**Phosphorylation sites in Plasmodium berghei schizonts lacking GEXP15**

GEXP15 is a Plasmodium-specific partner of protein phosphatase type 1 (PP1) that binds it through an RVxF motif and stimulates its activity in vitro. Schizonts of a gexp15 knockout clone and of the parental P. berghei ANKA line were matured from mouse blood, purified and saponin-treated. Tryptic digests were enriched for phosphopeptides on titanium dioxide, and site-level intensities were compared. Because PP1 removes phosphate groups, loss of a PP1 regulator might shift the phosphorylation of its substrates.

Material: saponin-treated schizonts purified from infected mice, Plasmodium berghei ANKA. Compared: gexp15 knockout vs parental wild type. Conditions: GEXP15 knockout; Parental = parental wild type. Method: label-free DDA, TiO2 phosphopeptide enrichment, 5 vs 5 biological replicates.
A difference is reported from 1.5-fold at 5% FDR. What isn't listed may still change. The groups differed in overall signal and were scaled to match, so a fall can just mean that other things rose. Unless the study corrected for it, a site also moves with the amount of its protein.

Of 2351 phosphorylation sites tested, 3 were higher and 3 lower in “GEXP15 knockout” than in “Parental”.

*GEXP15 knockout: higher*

| Gene name | Residue | Protein name | Fold change |
| --- | --- | --- | --- |
| PBANKA_0316200 | S1538 | Liver stage antigen 3 | 15-fold |
| PBANKA_1365500 | S159 | Exported protein IBIS1 | 11-fold |
| PBANKA_1365500 | S318 | Exported protein IBIS1 | 9.1-fold |

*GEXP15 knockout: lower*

| Gene | Site | Protein name | Fold change |
| --- | --- | --- | --- |
| PBANKA_1005400 | T186 | Uncharacterized protein | 55-fold |
| PBANKA_0521300 | S777 | Zinc finger protein, putative | 50-fold |
| PBANKA_1117200 | S130 | Uncharacterized protein | 5.2-fold |

The sites most raised in the knockout lie in exported parasite proteins: liver stage antigen 3 at S1538 and the exported protein IBIS1 at S159 and S318. The most reduced sites are T186 of an uncharacterized protein and S777 of a putative zinc finger protein. These are site intensities that have not been corrected for changes in protein amount. Very large fold changes usually mean the site was near the detection limit on one side.